AMPD – AMP deaminase in Arabidopsis thaliana

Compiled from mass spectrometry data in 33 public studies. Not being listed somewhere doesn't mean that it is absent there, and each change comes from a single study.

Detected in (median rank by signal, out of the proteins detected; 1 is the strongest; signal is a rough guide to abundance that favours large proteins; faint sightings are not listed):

- cell suspension culture [#1100 of 4800 (1 study)]
- seed [#1500 of 7800 (1 study)]
- root [#1400 of 5700 (6 studies, 1100 to 2200)]
- cultured cells [#1400 of 5100 (2 studies, 1300 to 1600)]
- mature pollen [#1200 of 3700 (1 study)]
- leaf epidermis (Arabidopsis thaliana with Fusarium graminearum) [#1400 of 3600 (1 study)]
- seedling [#1700 of 4700 (13 studies, middle half 1700 to 2100)]
- shoot [#2100 of 4400 (5 studies, 1400 to 2900)]
- leaf epidermis [#1900 of 3700 (1 study)]
- whole plant [#2300 of 4800 (4 studies, 1600 to 4700)]
- leaf [#2700 of 4300 (1 study)]

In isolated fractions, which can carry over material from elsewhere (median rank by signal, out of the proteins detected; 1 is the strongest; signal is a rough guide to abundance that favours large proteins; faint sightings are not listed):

- root, plasma membrane [#410 of 4800 (1 study)]
- seed, polysomes [#1600 of 6400 (1 study)]

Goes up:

- imbibed (48 h) vs after-ripened seeds, monosomal fraction, in seeds of Arabidopsis thaliana accession Cvi-0: 2× (n=3)
- 150 mM NaCl for 2 days vs untreated, in Col-0, in seedlings of Arabidopsis thaliana Col-0: 1.5× (n=3)

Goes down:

- Cvi-0 vs Col-0, imbibed seeds, polysomal fraction, in seeds of Arabidopsis thaliana accession Cvi-0 vs seeds of Arabidopsis thaliana accession Col-0: 2× (n=3)
- 72 h white light vs 0 h (etiolated), in whole seedlings of Arabidopsis thaliana Col-0 grown 3 days in the dark: 1.7× (n=3)
- 96 h white light vs 0 h (etiolated), in whole seedlings of Arabidopsis thaliana Col-0 grown 3 days in the dark: 1.7× (n=3)

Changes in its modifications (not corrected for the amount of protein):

- K413 ubiquitination (K-ε-GG) (O80452): dexamethasone (10 µM, 6 h, VND7 induction) vs mock, in VND7-VP16-GR line, in 10-day-old Arabidopsis thaliana seedlings: 2.1× lower (n=4)
- S203 and/or S205 phosphorylation (O80452): phosphate vs phosphate-starved, in Arabidopsis thaliana suspension cell cultures: 2.5× higher (n=4)